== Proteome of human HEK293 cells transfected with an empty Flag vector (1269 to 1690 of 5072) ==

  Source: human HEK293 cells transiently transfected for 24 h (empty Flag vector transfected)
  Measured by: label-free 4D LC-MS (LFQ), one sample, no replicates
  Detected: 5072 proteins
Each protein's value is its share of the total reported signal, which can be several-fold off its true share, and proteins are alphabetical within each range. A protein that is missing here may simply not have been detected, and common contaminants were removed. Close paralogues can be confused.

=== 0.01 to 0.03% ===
gene name	description
AAMP	Angio-associated migratory cell protein
AARS2	Alanine--tRNA ligase, mitochondrial
ABCF2	ATP-binding cassette sub-family F member 2
ABHD10	Palmitoyl-protein thioesterase ABHD10, mitochondrial
ACAD9	Complex I assembly factor ACAD9, mitochondrial
ACBD3	Golgi resident protein GCP60
ACTBL2	Beta-actin-like protein 2
ACTR1B	Beta-centractin
ADD1	Alpha-adducin
ADISSP	Adipose-secreted signaling protein
ADK	Adenosine kinase
AGPS	Alkyldihydroxyacetonephosphate synthase, peroxisomal
AK1	Adenylate kinase isoenzyme 1
AK4	Adenylate kinase 4, mitochondrial
AKAP8	A-kinase anchor protein 8
AKR7A2	Aflatoxin B1 aldehyde reductase member 2
ALDH1B1	Aldehyde dehydrogenase X, mitochondrial
ALDH3A2	Aldehyde dehydrogenase family 3 member A2
AP1M1	AP-1 complex subunit mu-1
AP2A2	AP-2 complex subunit alpha-2
AP2B1	AP-2 complex subunit beta
AP3D1	AP-3 complex subunit delta-1
AP3M1	AP-3 complex subunit mu-1
APEH	Acylamino-acid-releasing enzyme
APIP	Methylthioribulose-1-phosphate dehydratase
APMAP	Adipocyte plasma membrane-associated protein
APOO	MICOS complex subunit MIC26
ARFGAP1	ADP-ribosylation factor GTPase-activating protein 1
ARL1	ADP-ribosylation factor-like protein 1
ARL3	ADP-ribosylation factor-like protein 3
ARPC1A	Actin-related protein 2/3 complex subunit 1A
ARPC1B	Actin-related protein 2/3 complex subunit 1B
ARPC5	Actin-related protein 2/3 complex subunit 5
ASS1	Argininosuccinate synthase
ATP1B1	Sodium/potassium-transporting ATPase subunit beta-1
ATP2B1	Plasma membrane calcium-transporting ATPase 1
ATP5ME	ATP synthase F(0) complex subunit e, mitochondrial
ATP5MF	ATP synthase F(0) complex subunit f, mitochondrial
ATP6V0A1	V-type proton ATPase 116 kDa subunit a 1
ATP6V1E1	V-type proton ATPase subunit E 1
ATPAF1	ATP synthase mitochondrial F1 complex assembly factor 1
ATXN2L	Ataxin-2-like protein
BAG6	Large proline-rich protein BAG6
BAIAP2	BAR/IMD domain-containing adapter protein 2
BAX	Apoptosis regulator BAX
BCAT1	Branched-chain-amino-acid aminotransferase, cytosolic
BCAT2	Branched-chain-amino-acid aminotransferase, mitochondrial
BCCIP	BRCA2 and CDKN1A-interacting protein
BMS1	Ribosome biogenesis protein BMS1 homolog
BPNT1	3'(2'),5'-bisphosphate nucleotidase 1
BRI3BP	BRI3-binding protein
BZW1	eIF5-mimic protein 2
CAPZA2	F-actin-capping protein subunit alpha-2
CARS1	Cysteine--tRNA ligase, cytoplasmic
CASK	Peripheral plasma membrane protein CASK
CAST	Calpastatin
CAT	Catalase
CAVIN1	Caveolae-associated protein 1
CCDC25	Coiled-coil domain-containing protein 25
CCNB1	G2/mitotic-specific cyclin-B1
CCNY	Cyclin-Y
CDC34	Ubiquitin-conjugating enzyme E2 R1
CDC7	Cell division cycle 7-related protein kinase
CDK2	Cyclin-dependent kinase 2
CELF1	CUGBP Elav-like family member 1
CENPH	Centromere protein H
CFL2	Cofilin-2
CHAF1B	Chromatin assembly factor 1 subunit B
CHLSN	Protein cholesin
CHTOP	Chromatin target of PRMT1 protein
CIAO1	Probable cytosolic iron-sulfur protein assembly protein CIAO1
CKS1B	Cyclin-dependent kinases regulatory subunit 1
CKS2	Cyclin-dependent kinases regulatory subunit 2
CLPB	Mitochondrial disaggregase
CLPTM1	Putative lipid scramblase CLPTM1
CLPTM1L	Lipid scramblase CLPTM1L
CLTB	Clathrin light chain B
CNDP2	Cytosolic non-specific dipeptidase
CNN2	Calponin-2
COA6	Cytochrome c oxidase assembly factor 6 homolog
COMMD8	COMM domain-containing protein 8
COMMD9	COMM domain-containing protein 9
COMT	Catechol O-methyltransferase
COPG2	Coatomer subunit gamma-2
COPS2	COP9 signalosome complex subunit 2
COPS6	COP9 signalosome complex subunit 6
COX6A1	Cytochrome c oxidase subunit 6A1, mitochondrial
CPNE1	Copine-1
CPOX	Oxygen-dependent coproporphyrinogen-III oxidase, mitochondrial
CPSF7	Cleavage and polyadenylation specificity factor subunit 7
CRKL	Crk-like protein
CRLF3	Cytokine receptor-like factor 3
CRYZ	Quinone oxidoreductase
CSRP2	Cysteine and glycine-rich protein 2
CTBP1	C-terminal-binding protein 1
CTNND1	Catenin delta-1
CUL2	Cullin-2
CUL4B	Cullin-4B
CYRIB	CYFIP-related Rac1 interactor B
DARS2	Aspartate--tRNA ligase, mitochondrial
DCTN1	Dynactin subunit 1
DCUN1D5	DCN1-like protein 5
DDAH1	N(G),N(G)-dimethylarginine dimethylaminohydrolase 1
DDX23	Probable ATP-dependent RNA helicase DDX23
DDX42	ATP-dependent RNA helicase DDX42
DDX47	Probable ATP-dependent RNA helicase DDX47
DFFA	DNA fragmentation factor subunit alpha
DIABLO	Diablo IAP-binding mitochondrial protein
DIAPH1	Protein diaphanous homolog 1
DIP2B	Disco-interacting protein 2 homolog B
DNAJA3	DnaJ homolog subfamily A member 3, mitochondrial
DNAJC3	DnaJ homolog subfamily C member 3
DNAJC5	DnaJ homolog subfamily C member 5
DNAJC9	DnaJ homolog subfamily C member 9
DNM2	Dynamin-2
DNMT1	DNA (cytosine-5)-methyltransferase 1
DOCK7	Dedicator of cytokinesis protein 7
DPYSL2	Dihydropyrimidinase-related protein 2
DSG2	Desmoglein-2
DSP	Desmoplakin
DTYMK	Thymidylate kinase
DYNC1LI1	Cytoplasmic dynein 1 light intermediate chain 1
ECI2	Enoyl-CoA delta isomerase 2
ECPAS	Proteasome adapter and scaffold protein ECM29
EEF1A2	Elongation factor 1-alpha 2
EEF1E1	Eukaryotic translation elongation factor 1 epsilon-1
EHD1	EH domain-containing protein 1
EIF2AK2	Interferon-induced, double-stranded RNA-activated protein kinase
EIF2B1	Translation initiation factor eIF2B subunit alpha
EIF2B2	Translation initiation factor eIF2B subunit beta
ELAC2	Zinc phosphodiesterase ELAC protein 2
ELP1	Elongator complex protein 1
ENAH	Protein enabled homolog
EPB41L2	Band 4.1-like protein 2
EPB41L3	Band 4.1-like protein 3
ESPL1	Separin
EXOSC4	Exosome complex component RRP41
FAF2	FAS-associated factor 2
FAHD1	Oxaloacetate tautomerase FAHD1, mitochondrial
FAHD2A/FAHD2B	Oxaloacetate tautomerase FAHD2A, mitochondrial
FAM120A	Constitutive coactivator of PPAR-gamma-like protein 1
FAM3C	Protein FAM3C
FAM50A/FAM50B	Protein FAM50A
FAM98A	Protein FAM98A
FANCA	Fanconi anemia group A protein
FAR1	Fatty acyl-CoA reductase 1
FARSB	Phenylalanine--tRNA ligase beta subunit
FASTKD2	FAST kinase domain-containing protein 2, mitochondrial
FBXO3	F-box only protein 3
FECH	Ferrochelatase, mitochondrial
FKBP8	Peptidyl-prolyl cis-trans isomerase FKBP8
FTSJ3	pre-rRNA 2'-O-ribose RNA methyltransferase FTSJ3
FXR1	RNA-binding protein FXR1
G6PD	Glucose-6-phosphate 1-dehydrogenase
GALK1	Galactokinase
GATD3	Glutamine amidotransferase-like class 1 domain-containing protein 3, mitochondrial
GET3	ATPase GET3
GET4	Golgi to ER traffic protein 4 homolog
GFM2	Ribosome-releasing factor 2, mitochondrial
GHITM	Growth hormone-inducible transmembrane protein
GLRX5	Glutaredoxin-related protein 5, mitochondrial
GLS	Glutaminase kidney isoform, mitochondrial
GNA13	Guanine nucleotide-binding protein subunit alpha-13
GNAI3	Guanine nucleotide-binding protein G(i) subunit alpha-3
GNPNAT1	Glucosamine 6-phosphate N-acetyltransferase
GPKOW	G-patch domain and KOW motifs-containing protein
GPS1	COP9 signalosome complex subunit 1
GPX1	Glutathione peroxidase 1
GRB2	Growth factor receptor-bound protein 2
GRHPR	Glyoxylate reductase/hydroxypyruvate reductase
GSS	Glutathione synthetase
GSTM2	Glutathione S-transferase Mu 2
GTF2I	General transcription factor II-I
GYG1	Glycogenin-1
GYS1	Glycogen [starch] synthase, muscle
HAGH	Hydroxyacylglutathione hydrolase, mitochondrial
HBS1L	HBS1-like protein
HEBP1	Heme-binding protein 1
HERC2	E3 ubiquitin-protein ligase HERC2
HEXB	Beta-hexosaminidase subunit beta
HIBADH	3-hydroxyisobutyrate dehydrogenase, mitochondrial
HIKESHI	Protein Hikeshi
HLA-A	HLA class I histocompatibility antigen, A alpha chain
HMOX2	Heme oxygenase 2
HUWE1	E3 ubiquitin-protein ligase HUWE1
IDE	Insulin-degrading enzyme
IDH1	Isocitrate dehydrogenase [NADP] cytoplasmic
IFITM3	Interferon-induced transmembrane protein 3
ILVBL	2-hydroxyacyl-CoA lyase 2
ISOC1	Isochorismatase domain-containing protein 1
ITGA6	Integrin alpha-6
ITGB1	Integrin beta-1
JUP	Junction plakoglobin
KCTD12	BTB/POZ domain-containing protein KCTD12
KDELR1	ER lumen protein-retaining receptor 1
KIF23	Kinesin-like protein KIF23
KIF2A	Kinesin-like protein KIF2A
KIFBP	KIF-binding protein
LAMP2	Lysosome-associated membrane glycoprotein 2
LAMTOR1	Ragulator complex protein LAMTOR1
LAMTOR5	Ragulator complex protein LAMTOR5
LBR	Delta(14)-sterol reductase LBR
LIN7C	Protein lin-7 homolog C
LONP1	Lon protease homolog, mitochondrial
LRPAP1	Alpha-2-macroglobulin receptor-associated protein
LSM6	U6 snRNA-associated Sm-like protein LSm6
LUC7L	Putative RNA-binding protein Luc7-like 1
MAGT1	Dolichyl-diphosphooligosaccharide--protein glycosyltransferase subunit MAGT1
MAPK14	Mitogen-activated protein kinase 14
MBNL1	Muscleblind-like protein 1
MCCC2	Methylcrotonoyl-CoA carboxylase beta chain, mitochondrial
MCFD2	Multiple coagulation factor deficiency protein 2
MCMBP	Mini-chromosome maintenance complex-binding protein
MESD	LRP chaperone MESD
METAP1	Methionine aminopeptidase 1
MGST2	Microsomal glutathione S-transferase 2
MICOS13	MICOS complex subunit MIC13
MIX23	Protein MIX23
MMAB	Corrinoid adenosyltransferase MMAB
MRE11	Double-strand break repair protein MRE11
MRPL10	Large ribosomal subunit protein uL10m
MRPL4	Large ribosomal subunit protein uL4m
MRPL44	Large ribosomal subunit protein mL44
MRPL47	Large ribosomal subunit protein uL29m
MRPS23	Small ribosomal subunit protein mS23
MRPS27	Small ribosomal subunit protein mS27
MRPS5	Small ribosomal subunit protein uS5m
MRPS7	Small ribosomal subunit protein uS7m
MRRF	Ribosome-recycling factor, mitochondrial
MTAP	S-methyl-5'-thioadenosine phosphorylase
MTDH	Protein LYRIC
MTHFD2	Bifunctional methylenetetrahydrofolate dehydrogenase/cyclohydrolase, mitochondrial
MTO1	5-taurinomethyluridine-[tRNA] synthase subunit MTO1, mitochondrial
MXRA7	Matrix-remodeling-associated protein 7
MYCBP	c-Myc-binding protein
MYO6	Unconventional myosin-VI
NAA50	N-alpha-acetyltransferase 50
NAMPT	Nicotinamide phosphoribosyltransferase
NAPA	Alpha-soluble NSF attachment protein
NCAPG	Condensin complex subunit 3
NCAPH	Condensin complex subunit 2
NCBP1	Nuclear cap-binding protein subunit 1
NCLN	BOS complex subunit NCLN
NCOA6	Nuclear receptor coactivator 6
NDUFA13	NADH dehydrogenase [ubiquinone] 1 alpha subcomplex subunit 13
NDUFA8	NADH dehydrogenase [ubiquinone] 1 alpha subcomplex subunit 8
NDUFB10	NADH dehydrogenase [ubiquinone] 1 beta subcomplex subunit 10
NDUFS1	NADH-ubiquinone oxidoreductase 75 kDa subunit, mitochondrial
NDUFS2	NADH dehydrogenase [ubiquinone] iron-sulfur protein 2, mitochondrial
NDUFV1	NADH dehydrogenase [ubiquinone] flavoprotein 1, mitochondrial
NELFE	Negative elongation factor E
NIPSNAP2	Protein NipSnap homolog 2
NOC2L	Nucleolar complex protein 2 homolog
NOP16	Nucleolar protein 16
NPC2	NPC intracellular cholesterol transporter 2
NPLOC4	Nuclear protein localization protein 4 homolog
NPTN	Neuroplastin
NRBP1	Nuclear receptor-binding protein
NRDC	Nardilysin
NSF	Vesicle-fusing ATPase
NTMT1	N-terminal Xaa-Pro-Lys N-methyltransferase 1
NTPCR	Cancer-related nucleoside-triphosphatase
NUBP2	Cytosolic Fe-S cluster assembly factor NUBP2
NUDCD2	NudC domain-containing protein 2
NUDCD3	NudC domain-containing protein 3
NUDT10/NUDT11	Diphosphoinositol polyphosphate phosphohydrolase 3-alpha
NUDT5	ADP-sugar pyrophosphatase
NUMA1	Nuclear mitotic apparatus protein 1
NUP133	Nuclear pore complex protein Nup133
NUP205	Nuclear pore complex protein Nup205
NUP214	Nuclear pore complex protein Nup214
NUP43	Nucleoporin Nup43
NUP50	Nuclear pore complex protein Nup50
NUP54	Nucleoporin p54
NUP62	Nuclear pore glycoprotein p62
NUP85	Nuclear pore complex protein Nup85
NUP98	Nuclear pore complex protein Nup98-Nup96
ORC4	Origin recognition complex subunit 4
OXCT1	Succinyl-CoA:3-ketoacid coenzyme A transferase 1, mitochondrial
OXSR1	Serine/threonine-protein kinase OSR1
PACSIN3	Protein kinase C and casein kinase substrate in neurons protein 3
PAFAH1B3	Platelet-activating factor acetylhydrolase IB subunit alpha1
PAK2	Serine/threonine-protein kinase PAK 2
PARP14	Protein mono-ADP-ribosyltransferase PARP14
PBDC1	Protein PBDC1
PCYOX1	Prenylcysteine oxidase 1
PDCD10	Programmed cell death protein 10
PDCD2L	Programmed cell death protein 2-like
PDK3	[Pyruvate dehydrogenase (acetyl-transferring)] kinase isozyme 3, mitochondrial
PDP1	[Pyruvate dehydrogenase [acetyl-transferring]]-phosphatase 1, mitochondrial
PDXDC1	Pyridoxal-dependent decarboxylase domain-containing protein 1
PES1	Pescadillo homolog
PGM1	Phosphoglucomutase-1
PGM3	Phosphoacetylglucosamine mutase
PHF5A	PHD finger-like domain-containing protein 5A
PHF6	PHD finger protein 6
PLOD1	Procollagen-lysine,2-oxoglutarate 5-dioxygenase 1
PMPCA	Mitochondrial-processing peptidase subunit alpha
PNN	Pinin
PNPO	Pyridoxine-5'-phosphate oxidase
PNPT1	Polyribonucleotide nucleotidyltransferase 1, mitochondrial
POFUT1	GDP-fucose protein O-fucosyltransferase 1
POLA1	DNA polymerase alpha catalytic subunit
POLR1C	DNA-directed RNA polymerases I and III subunit RPAC1
POLR2E	DNA-directed RNA polymerases I, II, and III subunit RPABC1
POLR2H	DNA-directed RNA polymerases I, II, and III subunit RPABC3
PON2	Serum paraoxonase/arylesterase 2
PPAT	Amidophosphoribosyltransferase
PPME1	Protein phosphatase methylesterase 1
PPP1CC	Serine/threonine-protein phosphatase PP1-gamma catalytic subunit
PPP3CA	Protein phosphatase 3 catalytic subunit alpha
PQBP1	Polyglutamine-binding protein 1
PRAF2	PRA1 family protein 2
PRCC	Proline-rich protein PRCC
PRMT3	Protein arginine N-methyltransferase 3
PRPF4	U4/U6 small nuclear ribonucleoprotein Prp4
PRPSAP2	Phosphoribosyl pyrophosphate synthase-associated protein 2
PSMD9	26S proteasome non-ATPase regulatory subunit 9
PSME2	Proteasome activator complex subunit 2
PSMG1	Proteasome assembly chaperone 1
PTPN11	Tyrosine-protein phosphatase non-receptor type 11
PWP1	Periodic tryptophan protein 1 homolog
QKI	KH domain-containing RNA-binding protein QKI
RALA	Ras-related protein Ral-A
RANBP3	Ran-binding protein 3
RBM25	RNA-binding protein 25
RFC5	Replication factor C subunit 5
RHEB	GTP-binding protein Rheb
RNASEH2A	Ribonuclease H2 subunit A
RNASEH2C	Ribonuclease H2 subunit C
RNF114	E3 ubiquitin-protein ligase RNF114
RPAP3	RNA polymerase II-associated protein 3
RPL22L1	Ribosomal protein eL22-like
RPL7L1	Ribosomal protein uL30-like
RRAS2	Ras-related protein R-Ras2
RRP1B	Ribosomal RNA processing protein 1 homolog B
RRS1	Ribosome biogenesis regulatory protein homolog
S100A11	Protein S100-A11
SAMM50	Sorting and assembly machinery component 50 homolog
SAR1B	Small COPII coat GTPase SAR1B
SART1	U4/U6.U5 tri-snRNP-associated protein 1
SBDS	Ribosome maturation protein SBDS
SCAF4	SR-related and CTD-associated factor 4
SCAMP1	Secretory carrier-associated membrane protein 1
SCAMP2	Secretory carrier-associated membrane protein 2
SEC24C	Protein transport protein Sec24C
SEC31A	Protein transport protein Sec31A
SEC63	Translocation protein SEC63 homolog
SEPTIN8	Septin-8
SERPINB6	Serpin B6
SF3B4	Splicing factor 3B subunit 4
SH3GL1	Endophilin-A2
SKIC8	Superkiller complex protein 8
SLC25A10	Mitochondrial dicarboxylate carrier
SLC25A24	Mitochondrial adenyl nucleotide antiporter SLC25A24
SLC39A14	Metal cation symporter ZIP14
SLTM	SAFB-like transcription modulator
SMARCC2	SWI/SNF complex subunit SMARCC2
SMNDC1	Survival of motor neuron-related-splicing factor 30
SNX3	Sorting nexin-3
SPAG9	C-Jun-amino-terminal kinase-interacting protein 4
SPTLC1	Serine palmitoyltransferase 1
SRC	Proto-oncogene tyrosine-protein kinase Src
SRP54	Signal recognition particle subunit SRP54
SRP68	Signal recognition particle subunit SRP68
SRPK1	SRSF protein kinase 1
SRSF11	Serine/arginine-rich splicing factor 11
SSNA1	Microtubule nucleation factor SSNA1
STAT1	Signal transducer and activator of transcription 1-alpha/beta
STK26	Serine/threonine-protein kinase 26
STOM	Stomatin
SUCLA2	Succinate--CoA ligase [ADP-forming] subunit beta, mitochondrial
SUCLG2	Succinate--CoA ligase [GDP-forming] subunit beta, mitochondrial
SUPT5H	Transcription elongation factor SPT5
TBL1XR1	F-box-like/WD repeat-containing protein TBL1XR1
TBL3	Transducin beta-like protein 3
TCEA1	Transcription elongation factor A protein 1
TES	Testin
TFRC	Transferrin receptor protein 1
THOC2	THO complex subunit 2
THOC3	THO complex subunit 3
THOP1	Thimet oligopeptidase
TIMM44	Mitochondrial import inner membrane translocase subunit TIM44
TIMM8A	Mitochondrial import inner membrane translocase subunit Tim8 A
TMED9	Transmembrane emp24 domain-containing protein 9
TMEM43	Transmembrane protein 43
TMOD3	Tropomodulin-3
TMX3	Protein disulfide-isomerase TMX3
TNPO2	Transportin-2
TPM1	Tropomyosin alpha-1 chain
TRIP6	Thyroid receptor-interacting protein 6
TSPAN6	Tetraspanin-6
TSR1	Pre-rRNA-processing protein TSR1 homolog
TTC3	E3 ubiquitin-protein ligase TTC3
TTLL12	Tubulin--tyrosine ligase-like protein 12
TUBG1/TUBG2	Tubulin gamma-1 chain
TXLNA	Alpha-taxilin
TXNL4A	Thioredoxin-like protein 4A
UBA3	NEDD8-activating enzyme E1 catalytic subunit
UBE2C	Ubiquitin-conjugating enzyme E2 C
UBQLN2	Ubiquilin-2
UBTF	Nucleolar transcription factor 1
UBXN1	UBX domain-containing protein 1
UCHL3	Ubiquitin carboxyl-terminal hydrolase isozyme L3
UFC1	Ubiquitin-fold modifier-conjugating enzyme 1
UGGT1	UDP-glucose:glycoprotein glucosyltransferase 1
UHRF1	E3 ubiquitin-protein ligase UHRF1
UMPS	Uridine 5'-monophosphate synthase
UNC45A	Protein unc-45 homolog A
UROD	Uroporphyrinogen decarboxylase
USP7	Ubiquitin carboxyl-terminal hydrolase 7
USP9X	Ubiquitin carboxyl-terminal hydrolase 9X
VPS4B	Vacuolar protein sorting-associated protein 4B
VRK1	Serine/threonine-protein kinase VRK1
WDR36	WD repeat-containing protein 36
WDR5	WD repeat-containing protein 5
XPO7	Exportin-7
XPOT	Exportin-T
YTHDF2	YTH domain-containing family protein 2
ZC3H15	Zinc finger CCCH domain-containing protein 15
ZFR	Zinc finger RNA-binding protein
ZYX	Zyxin